# Trim33 – E3 ubiquitin-protein ligase TRIM33 in Mus musculus

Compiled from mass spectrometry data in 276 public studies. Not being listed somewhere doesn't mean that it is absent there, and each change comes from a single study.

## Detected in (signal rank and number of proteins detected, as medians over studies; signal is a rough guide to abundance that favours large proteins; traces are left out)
- mast cells | #620 of 6600 (1 study)
- MH22a cells | #810 of 6300 (1 study)
- Hepa 1-6 cells | #970 of 7800 (1 study)
- blood myeloid cells | #870 of 6000 (1 study)
- embryo head | #1100 of 7400 (1 study)
- KPK cells | #840 of 3700 (1 study)
- KP-1 cells | #880 of 3600 (1 study)
- tail tendon | #740 of 2300 (1 study)
- ML-1 cells | #1500 of 7000 (1 study)
- dentate gyrus granule cell layer | #1100 of 3700 (1 study)
- CGR8 cells | #1400 of 6000 (1 study)
- somites | #1600 of 7500 (1 study)
- lymph node T cells | #1600 of 7000 (1 study)
- Th2 cells | #1600 of 7200 (2 studies, 1400 to 1800)
- E0771 cells | #1500 of 6000 (1 study)
- blood progenitor cells | #1800 of 8300 (1 study)
- anterior presomitic mesoderm | #1700 of 7500 (1 study)
- posterior presomitic mesoderm | #1700 of 7400 (1 study)
- MIN6 cells | #1900 of 8300 (1 study)
- embryo | #1600 of 5700 (1 study)
- spinal cord stem cell cultures | #1500 of 4900 (1 study)
- NSC-34 cells | #1700 of 6300 (1 study)
- spermatocytes | #1800 of 7000 (1 study)
- gastruloids | #1600 of 5000 (1 study)
- retinal progenitor cells | #1600 of 4700 (1 study)
- B cells | #1800 of 6000 (3 studies, 870 to 2000)
- neocortex | #1600 of 5100 (1 study)
- cortical neurons (Mus musculus with West Nile virus) | #1600 of 4800 (1 study)
- lung tumor | #1500 of 4400 (1 study)
- hippocampal CA pyramidal cell layer | #1400 of 3800 (1 study)
- head | #1800 of 5800 (1 study)
- bone marrow | #2200 of 7600 (2 studies, 810 to 3500)
- blastocyst | #1800 of 5100 (2 studies, 1400 to 2300)
- spleen B cells | #2000 of 5900 (2 studies, 1900 to 2000)
- hepatoma cells | #2400 of 8600 (1 study)
- mIMCD-3 cells | #1900 of 5100 (2 studies, 1500 to 2200)
- kidney medullary cells | #1700 of 4200 (1 study)
- embryonic stem cells | #1800 of 5000 (25 studies, middle half 1600 to 2400)
- MutuDC cells | #2100 of 6400 (1 study)
- activated CD4+ T cells | #1800 of 4600 (2 studies, 1700 to 1900)
- activated splenocytes | #1900 of 5000 (1 study)
- spermatogonia | #2000 of 5900 (2 studies, 2000 to 2100)
- B16-F10 cells | #2300 of 7400 (1 study)
- bone marrow inflammatory monocytes | #2200 of 6700 (1 study)
- pancreatic cancer cells | #2300 of 7100 (1 study)
- primary myoblasts | #1900 of 5000 (2 studies, 1900 to 2000)
- CD4+ T cells | #2300 of 7100 (7 studies, 1100 to 3100)
- neural stem cells | #2200 of 6500 (2 studies, 1900 to 2500)
- ovary | #2300 of 6900 (2 studies, 670 to 4000)
- activated B cells | #2500 of 7800 (2 studies, 2200 to 2800)
- naive CD4+ T cells | #1900 of 4200 (2 studies, 1200 to 2600)
- iKras PDAC cells | #2100 of 5100 (1 study)
- bone marrow pro/pre-B cells | #1900 of 4200 (1 study)
- naive CD8+ T cells | #2000 of 4700 (2 studies, 1800 to 2200)
- neuroblastoma tumor | #2700 of 8200 (2 studies, 2400 to 2900)
- podocytes | #2600 of 7400 (1 study)
- Ba/F3 cells | #2200 of 5300 (2 studies, 1700 to 2700)
- forebrain excitatory neurons | #2100 of 4700 (1 study)
- N9 microglia | #2400 of 6300 (1 study)
- inhibitory forebrain neurons | #1900 of 3800 (1 study)
- pluripotent stem cells | #2600 of 7000 (1 study)
- lung adenocarcinoma cells | #2300 of 5500 (1 study)
- pancreatic epithelial cells | #2300 of 5400 (1 study)
- cortical neurons | #2400 of 5800 (6 studies, 1900 to 3900)
- fetal liver HSPCs | #1900 of 3800 (1 study)
- T cells | #2500 of 6100 (3 studies, 1900 to 2700)
- natural killer cells | #2100 of 4600 (1 study)
- round spermatids | #2500 of 6100 (2 studies, 1800 to 3100)
- thymus | #2800 of 7800 (3 studies, 2400 to 3100)
- colon epithelial cells | #2600 of 6800 (3 studies, 1900 to 2900)
- AML cells | #2400 of 5600 (1 study)
- CD8+ T cells | #2600 of 6700 (12 studies, middle half 2100 to 3200)
- NIH-3T3 cells | #2700 of 6800 (3 studies, 2500 to 4700)
- Th17 cells | #2500 of 6000 (1 study)
- Neuro-2a cells | #2800 of 7200 (2 studies, 2700 to 2900)
- IMG microglial cells | #2900 of 7700 (2 studies, 2700 to 3100)
- preCFU-E bone marrow progenitors | #2200 of 4400 (1 study)
- forebrain | #2900 of 7600 (1 study)
- microglia | #2800 of 7000 (5 studies, 2600 to 3800)
- BV-2 cells | #2600 of 6100 (4 studies, 1300 to 3400)
- spleen T cells | #2000 of 3300 (1 study)
- colon epithelium (Mus musculus with Citrobacter rodentium) | #2700 of 6300 (1 study)
- embryonic cerebral cortex | #2700 of 6200 (2 studies, 2500 to 3000)
- bone marrow neutrophils | #2300 of 4200 (1 study)
- marginal zone B cells | #2500 of 4900 (1 study)
- splenic marginal zone B cells | #2500 of 4900 (1 study)
- preMegE bone marrow progenitors | #2300 of 4200 (1 study)
- glomeruli | #3600 of 9700 (1 study)
- BMA3.1A7 cells | #2700 of 5500 (1 study)
- retina | #2900 of 6100 (5 studies, 2300 to 4100)
- LM3 cells | #2800 of 5800 (1 study)
- cytotoxic T cells | #3100 of 6700 (4 studies, 2600 to 3500)
- small cell lung cancer cells | #2900 of 5700 (1 study)
- RAW264.7 cells | #2800 of 5300 (3 studies, 2200 to 3500)
- lung neutrophils | #2600 of 4200 (1 study)
- cortical astrocytes | #3200 of 6500 (1 study)
- neural retina | #3200 of 6200 (2 studies, 2700 to 3600)
- B16 cells | #3000 of 5600 (1 study)
- testis | #3300 of 6600 (6 studies, 2700 to 5000)
- embryonic fibroblasts | #3400 of 6900 (12 studies, middle half 2800 to 4000)
- bone marrow-derived macrophages | #3400 of 7100 (4 studies, 1600 to 4800)
- LLC cells | #3000 of 5500 (1 study)
- heart | #2800 of 4800 (3 studies, 2500 to 3100)
- immortalized bone marrow-derived macrophages | #3100 of 5700 (2 studies, 2700 to 3500)
- prefrontal cortex | #3200 of 6200 (1 study)
- C2C12 cells | #3300 of 6100 (2 studies, 3000 to 3600)
- intestinal crypts | #2700 of 4100 (1 study)
- late 1-cell embryo | #3100 of 5200 (2 studies, 2700 to 3500)
- cerebellum | #3500 of 6700 (2 studies, 3300 to 3800)
- T-cell blasts | #2800 of 4100 (1 study)
- spleen | #3600 of 7000 (10 studies, middle half 2800 to 4200)
- astrocytes | #3500 of 6200 (1 study)
- fibroblasts | #3500 of 6400 (2 studies, 1800 to 5200)
- MII oocytes | #3200 of 5200 (2 studies, 3200 to 3300)
- GT1-7 cells | #2900 of 4200 (1 study)
- preosteoclasts | #3300 of 5600 (1 study)
- kidney | #3900 of 7400 (5 studies, 2000 to 5700)
- γδT17 cells | #3600 of 6100 (1 study)
- striatum | #4000 of 7700 (2 studies, 4000 to 4100)
- Hoxb8 progenitor cells | #3200 of 4800 (1 study)
- brain | #4100 of 7800 (7 studies, 3400 to 4900)
- cerebral cortex | #4200 of 7800 (2 studies, 3900 to 4500)
- J774A.1 cells | #3600 of 5900 (1 study)
- hippocampal neurons | #4100 of 7300 (2 studies, 3800 to 4300)
- cardiac outflow tract | #3800 of 6200 (1 study)
- muscle stem cells | #3900 of 6900 (1 study)
- hippocampus | #3900 of 6500 (5 studies, 1900 to 4600)
- spinal cord macrophages | #4400 of 8400 (1 study)
- intestinal organoids | #3500 of 5300 (2 studies, 2900 to 4200)
- MEF cells | #3500 of 5100 (1 study)
- spinal cord neural stem cells | #3700 of 5400 (1 study)
- hematopoietic progenitor cells | #4100 of 6600 (1 study)
- glomerulus | #4300 of 7200 (2 studies, 4100 to 4500)
- colon | #4800 of 8800 (3 studies, 4800 to 6000)
- liver | #4500 of 7800 (9 studies, middle half 3500 to 4700)
- forearm bone | #4100 of 6400 (1 study)
- hepatocytes | #4300 of 7100 (2 studies, 4200 to 4500)
- kidney tubules | #4200 of 6600 (1 study)
- primary neurons | #5000 of 9200 (1 study)
- splenic red pulp macrophages | #4300 of 6400 (1 study)
- lung | #4400 of 6600 (3 studies, 2400 to 4900)
- peritoneal macrophages | #4600 of 6800 (1 study)
- cortex | #4700 of 6700 (1 study)
- large intestine | #5000 of 7300 (1 study)
- pancreatic islets | #5500 of 8500 (2 studies, 5200 to 5900)
- intestine | #5400 of 7800 (2 studies, 5200 to 5600)
- thalamus | #5700 of 8800 (1 study)

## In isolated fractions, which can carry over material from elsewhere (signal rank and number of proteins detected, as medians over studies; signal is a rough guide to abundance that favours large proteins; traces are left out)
- early differentiated embryonic stem cells, chromatin | #510 of 4200 (1 study)
- epiblast stem cells, chromatin | #550 of 4000 (1 study)
- embryonic stem cells, chromatin | #700 of 3900 (4 studies, 550 to 1000)
- iKras PDAC cells, RNA-bound proteins (OOPS interface) | #670 of 2600 (1 study)
- embryonic stem cells, nucleus | #1200 of 4900 (2 studies, 710 to 1600)
- C2C12 cells, nucleus | #1700 of 5800 (1 study)
- bone marrow, cytoplasm | #2400 of 8000 (1 study)

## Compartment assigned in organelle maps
- nucleus | liver

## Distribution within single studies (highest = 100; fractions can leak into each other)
- blastocyst 100, morula 71, 8-cell embryo 66, MII oocytes 43, down to late 2-cell embryo 33
- microglia 100, BV-2 cells 60, cultured microglia 12

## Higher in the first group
- mouse oocytes and preimplantation embryos; 8-cell embryo vs 4-cell embryo: 1.6-fold (n=3)
- EpCAM+ colonic epithelial cells sorted from distal colon of C57BL/6 mice; wild-type C. rodentium-attached cells (6 dpi) vs uninfected: 1.5-fold (n=3)
- EpCAM+ colonic epithelial cells sorted from distal colon of C57BL/6 mice; CRM12 C. rodentium-attached cells (6 dpi) vs uninfected: 1.5-fold (n=3)
- mouse embryonic fibroblasts and early iPSC colonies during reprogramming with Yamanaka factors; day 3 vs day 0 of reprogramming, wild-type: 1.5-fold (n=3)
- mouse embryonic stem cells (E14TG2a) differentiated towards epiblast-like cells; 48 h of epiblast-like cell induction vs untreated: 1.7-fold (n=4)
- mouse embryonic stem cells (E14TG2a) differentiated towards epiblast-like cells; 72 h of epiblast-like cell induction vs untreated: 1.7-fold (n=4)
- chromatin purified by SPACE from 46C mouse embryonic stem cells; 2i + LIF medium vs serum + LIF medium: 1.5-fold (n=2)
- epiblast-like cells differentiated for 48 h from mouse J1 embryonic stem cells vs naive mouse J1 embryonic stem cells cultured in 2i/LIF; epiblast-like cells (48 h differentiation) vs naive embryonic stem cells, both wild type: 1.6-fold (n=3)
- allograft tumors of mouse melanoma cells grown in C57BL/6 mice; Ndufs4 knockout vs non-targeting control: 1.4-fold (n=4)
- conditioned medium of cultured pancreatic cancer cells derived from KPCP mouse tumors; BB94 vs DMSO: 1.8-fold (n=3)
- right ventricle of mice; Pkp2 conditional knockout vs control: 1.5-fold (n=5)

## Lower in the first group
- primary B cells from mouse lymph nodes, activated in culture; LPS + IL-4 stimulation vs naive: 1.9-fold (n=3)
- cytoplasmic fraction of bone marrow cells from INR leukemic mice co-cultured with bone marrow endothelial cells; Compound 27 Elovl1 inhibitor (5 days) vs vehicle: 1.9-fold (n=3)
- sorted CD45-intermediate B220-intermediate IgM-negative pro- and pre-B cell precursors from bone marrow of mice; leukemia with heterozygous mutant IL7R vs control pro/pre-B cells: 1.6-fold (n=3)
- brain of C57BL/6J mice; 4 weeks vs 1 week of age: 2.3-fold (n=9)
- mouse embryonic fibroblasts and early iPSC colonies during reprogramming with Yamanaka factors; CYLD-deficient vs wild-type, day 4 of reprogramming: 1.5-fold (n=3)
- immortalized mouse embryonic fibroblasts; Lonp1 siRNA knockdown (48 h) vs non-targeting siRNA: quantified only in control (n=3)
- mini-gut organoids grown from mouse Lgr5+ intestinal stem cells in Matrigel; differentiated enterocyte-like state (Wnt inhibition with IWP-2) vs crypt-like state (Wnt stimulation with CHIR99021): 1.6-fold (n=3)
- mini-gut organoids grown in Matrigel from mouse Lgr5+ intestinal stem cells; differentiated (Wnt inhibition, IWP-2) vs crypt-like (Wnt stimulation, CHIR99021): 1.6-fold (n=3)
- kidney of C57BL/6J mice; 4 weeks vs 1 week of age: 2.4-fold (n=10)
- cultured primary mouse mast cells; IL-4 vs untreated: 1.6-fold (n=4)
- cultured primary mouse mast cells; IgE and IL-4 vs untreated: 2.1-fold (n=4)
- cultured primary mouse mast cells; IL-4 and IL-33 vs untreated: 1.7-fold (n=4)
- cultured primary mouse mast cells; IgE, IL-4 and IL-33 vs untreated: 1.9-fold (n=4)
- pancreatic islets of female mice; beta-cell Vps41 knockout vs floxed control: 2.3-fold (n=3)
- sorted male germ cells from mouse testis; zygotene vs leptotene spermatocytes: 1.6-fold (n=3)

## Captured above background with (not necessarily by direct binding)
- anti-HA pull-downs from mouse B3 pre-B cells; HA-IKZF1 wild-type pull-down vs control cells pull-down: 49-fold (n=3)
- anti-GR ChIP pull-downs from mouse embryonic fibroblasts; anti-GR pull-down vs IgG pull-down, in wild-type cells: quantified only in wild-type GR (n=3)
- anti-FLAG pull-downs from crosslinked chromatin of mouse embryonic stem cells; Morc3-3xFLAG pull-down vs untagged control pull-down: 32-fold (n=3)
- anti-FLAG pull-downs from crosslinked chromatin of mouse embryonic stem cells; wild-type Morc3-3xFLAG rescue pull-down vs untagged control pull-down: quantified only in Morc3 wt rescue (n=3)
- streptavidin pull-downs of biotinylated proteins from nuclei of mouse embryonic stem cells; full-length ZFP57-TurboID pull-down vs TurboID alone: 30-fold (n=4)
- anti-mAID pull-downs from nuclear extracts of mouse embryonic stem cells with endogenous BRD2-mAID-V5; BRD2 (anti-mAID) pull-down vs IgG control: quantified only in BRD2 pull-down (n=3)
- anti-KLF5 and control IgG immunoprecipitations from mouse E14 embryonic stem cells; KLF5 antibody pull-down vs IgG control: quantified only in ESC KLF5 (n=3)
- streptavidin pull-downs from mouse gastruloids expressing a p300 proximity-labelling fusion; biotin-labelled p300 proximity pull-down vs no-biotin control: 3-fold (n=3)
- benzonase-treated chromatin immunoprecipitates from formaldehyde-crosslinked liver of C57BL/6N mice; BMAL1 pull-down vs IgG control, with benzonase: quantified only in BMAL1 (n=4)
- streptavidin pull-downs of TurboID-biotinylated proteins from mouse N2a neuroblastoma cells stably expressing TurboID, labelled with 50 µM biotin for 30 min; BIN1 isoform 1-TurboID vs cytosolic TurboID proximity labeling: 2.7-fold (n=3)
- anti-HA RIME pull-downs from formaldehyde-crosslinked mouse RAW264.7 macrophages with doxycycline-inducible expression; HA-Nur77 pull-down vs GFP control pull-down, without LPS: 2.1-fold (n=4)
- anti-KLF5 and control IgG immunoprecipitations from mouse trophoblast stem cells; KLF5 antibody pull-down vs IgG control: quantified only in TSC KLF5 (n=3)

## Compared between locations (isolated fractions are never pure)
- Mus musculus; dentate gyrus granule cells vs CA pyramidal cells: 1.6-fold higher (n=2)

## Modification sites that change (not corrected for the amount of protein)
- S1120 phosphorylation (Q99PP7): quiescent primary lung fibroblasts from mice, grown to confluence in culture; 450 mOsm/l medium vs 350 mOsm/l control, both at 37 °C: 1.4-fold lower (n=2)
- S1120 phosphorylation (Q99PP7): quiescent primary lung fibroblasts from mice, grown to confluence in culture; 32 °C vs 37 °C, both in 350 mOsm/l medium: 1.5-fold higher (n=2)
- S1134 phosphorylation (Q99PP7): 3T3-L1 adipocytes differentiated in culture from fibroblasts; insulin stimulation vs no insulin, both untreated: 4.9-fold higher (n=4)
- S1134 phosphorylation (Q99PP7): mouse 3T3-L1 adipocytes differentiated in culture; insulin (100 nM, 10 min) vs no insulin, in control cells: 8.1-fold higher (n=6)
- S1134 phosphorylation (Q99PP7): mouse 3T3-L1 adipocytes differentiated in culture; insulin (100 nM, 10 min) vs no insulin, in TNF-treated cells: 5.2-fold higher (n=4)
- S1134 phosphorylation (Q99PP7): mouse Ba/F3 pro-B cells expressing JAK2; EPO vs untreated, wild-type JAK2: 2.6-fold higher (n=4)
- S1134 phosphorylation (Q99PP7): mouse Ba/F3 pro-B cells expressing JAK2; ruxolitinib and EPO vs EPO alone, wild-type JAK2: 5.9-fold lower (n=4)
- S1134 phosphorylation (Q99PP7): mouse Ba/F3 pro-B cells expressing JAK2 V617F; MEK inhibitor vs DMSO: 2-fold lower (n=4)
- S1134 phosphorylation (Q99PP7): mouse Ba/F3 cells expressing FLT3-ITD with the insertion in the juxtamembrane domain; quizartinib (24 h) vs untreated: 3.2-fold lower (n=4)
- S1134 phosphorylation (Q99PP7): ULK1/ULK2 double knockout mouse embryonic fibroblasts; HBSS starvation (1 h) vs fed DMEM, in ULK1-re-expressing cells: 3.5-fold lower (n=5)
- S1134 phosphorylation (Q99PP7): mouse embryonic stem cells (E14TG2a) differentiated towards epiblast-like cells; 30 min of epiblast-like cell induction vs untreated: 5-fold higher (n=4)
- S1134 phosphorylation (Q99PP7): hippocampus of adult male C57BL/6N mice; pilocarpine-induced status epilepticus vs mock treatment, both 4 h after, diazepam given to both: 4-fold higher (n=4)
- S1134 phosphorylation (Q99PP7): hippocampus of adult male C57BL/6N mice; pilocarpine-induced status epilepticus vs mock treatment, both 24 h after, diazepam given to both: 2.2-fold higher (n=4)
- S1134 phosphorylation (Q99PP7): quiescent primary lung fibroblasts from mice, grown to confluence in culture; 32 °C vs 37 °C, both in 350 mOsm/l medium: 2.1-fold lower (n=2)
- S877 phosphorylation (Q99PP7): liver of mice; long-acting glucagon analogue vs vehicle, chow diet: 2-fold lower (n=4)
- S877 phosphorylation (Q99PP7): quiescent primary lung fibroblasts from mice, grown to confluence in culture; 450 mOsm/l medium vs 350 mOsm/l control, both at 37 °C: 1.9-fold lower (n=2)